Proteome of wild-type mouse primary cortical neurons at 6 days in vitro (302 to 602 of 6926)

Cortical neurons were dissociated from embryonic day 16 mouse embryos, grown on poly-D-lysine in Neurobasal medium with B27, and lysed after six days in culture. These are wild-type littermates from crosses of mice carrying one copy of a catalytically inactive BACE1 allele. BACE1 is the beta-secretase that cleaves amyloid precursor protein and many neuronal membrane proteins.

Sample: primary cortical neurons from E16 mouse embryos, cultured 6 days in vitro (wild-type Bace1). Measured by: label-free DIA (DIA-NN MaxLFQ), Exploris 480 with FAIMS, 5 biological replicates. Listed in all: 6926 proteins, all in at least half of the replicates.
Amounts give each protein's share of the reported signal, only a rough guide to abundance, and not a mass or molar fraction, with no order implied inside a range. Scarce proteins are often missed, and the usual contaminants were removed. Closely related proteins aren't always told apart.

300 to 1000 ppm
- Aars1
- Acat2
- Acly
- Actbl2
- Add1
- Ahcy
- Ahsa1
- Ak1
- Akr1b1
- Aldh1l1
- Aldoc
- Amph
- Anxa5
- Ap2b1
- Apoe
- Arcn1
- Arf5
- Arfgap2
- Arl3
- Arl8b
- Arpc1a
- Arpc2
- Arpc5
- Arpc5l
- Atox1
- Atp2a2
- Atp6v0a1
- Atp6v0d1
- Atp6v1b2
- Atp6v1f
- Atp6v1g1
- Atp6v1h
- Atxn10
- Bcr
- Bri3bp
- Btf3
- Bzw2
- Cacybp
- Calu
- Cand1
- Capzb
- Casp3
- Casp6
- Cd200
- Cd81
- Cdc42
- Cdipt
- Celf2
- Cend1
- Chmp4b
- Cltb
- Cnbp
- Cnn3
- Cnrip1
- Copa
- Cox5b
- Crip2
- Ctnna2
- Ctsb
- Cyb5r3
- Cycs
- Dars1
- Dbnl
- Ddx5
- Dhrs1
- Dhx9
- Dip2c
- Dlst
- Dnm1l
- Dnm3
- Dync1i2
- Dynll1/Dynll2
- Eef1d
- Eif2s1
- Eif2s3x/Eif2s3y
- Eif3c
- Eif3e
- Eif3f
- Eif3k
- Eif4a2
- Eif4b
- Eif4h
- Elavl1
- Elavl3
- Eloc
- Ephx1
- Eprs1
- Erlin2
- Erp29
- Etfa
- Fasn
- Fh
- Fkbp2
- Fkbp3
- Fkbp4
- Flna
- Fxyd6
- Ganab
- Gars1
- Gemin5
- Get3
- Glrx3
- Glud1
- Gm2a
- Gnas
- Got1
- Gpi
- Gpm6b
- Gsk3b
- Gsto1
- H1-4
- Hdgf
- Hk1
- Hmgb3
- Hnrnpab
- Hnrnpc
- Hnrnpdl
- Hnrnph2
- Hsph1
- Hyou1
- Kif1a
- Kif5c
- Klc1
- Lasp1
- Lin7c
- Lrrc59
- Mapk1
- Mapre3
- Matr3
- Mfge8
- Mgst3
- Mtch1
- Myh10
- Myh9
- Naca
- Nap1l4
- Nasp
- Ncl
- Ndrg3
- Ndrg4
- Ndufa13
- Ndufb11
- Ndufb3
- Ndufb5
- Ndufb8
- Ndufs1
- Ndufs3
- Nedd8
- Npepps
- Nras/Kras/Hras
- Nsf
- Nsfl1c
- Nucb1
- Nudc
- Nutf2
- Oat
- Oga
- Ogfr
- Ola1
- Otub1
- Pa2g4
- Pafah1b1
- Paics
- Pak6
- Palm
- Park7
- Pcbp1
- Pdap1
- Pdha1
- Pdhb
- Pdxp
- Pfdn1
- Pgls
- Phgdh
- Pld3
- Ppib
- Prdx3
- Prkcsh
- Prpf19
- Psat1
- Psip1
- Psma2
- Psma3
- Psma5
- Psma6
- Psmb2
- Psmb4
- Psmb6
- Psmb7
- Psmc2
- Psmc5
- Psmd13
- Psmd2
- Psmd3
- Psmd7
- Psme1
- Qdpr
- Rab5a
- Rab5c
- Rad23a/Rad23b
- Rad23b
- Rap1a/Rap1b
- Rcc2
- Rhoa
- Rpl13a
- Rpl14
- Rpl15
- Rpl17
- Rpl18
- Rpl23
- Rpl24
- Rpl36a
- Rpl4
- Rpl7
- Rpn2
- Rps10
- Rps14
- Rps17
- Rps18
- Rps2
- Rps3a
- Rps8
- Rtn3
- Rufy3
- Sarnp
- Sars1
- Scamp5
- Scrn1
- Sdha
- Sdhb
- Sec61b
- Septin5
- Septin7
- Serbp1
- Serpinh1
- Set
- Sf3b1
- Sfxn1
- Sgta
- Sh3bgrl
- Skp1
- Slc25a11
- Slc25a12
- Slc7a5
- Snap25
- Sncb
- Snd1
- Sptan1
- Sptbn1
- Sri
- Ssr1
- Ssr4
- Stx1a
- Suclg1
- Syncrip
- Syngr1
- Syngr3
- Syp
- Tardbp
- Tbcb
- Tecr
- Timm9
- Tm9sf3
- Tmed9
- Tmem35a
- Tmpo
- Tomm40
- Tpm1
- Tpt1
- Trim2
- Trim28
- Tufm
- Txnrd1
- Ube2l3
- Ube2m
- Ubqln2
- Uqcrc2
- Vapa
- Vps35
- Yars1

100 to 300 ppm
- Ap2a1
- Ap2a2
- Atat1
- Cdc37
- Cds2
- Clta
- Dpysl4
- Gprin1
- Hnrnpa0
- Ilf2
- Ilf3
- Mlh1
- Nars1
- Ppp3cb
- Psmd1
- Psmd8
- Rpl29
- Ssb
- Txndc12
- U2af1
- Ube2k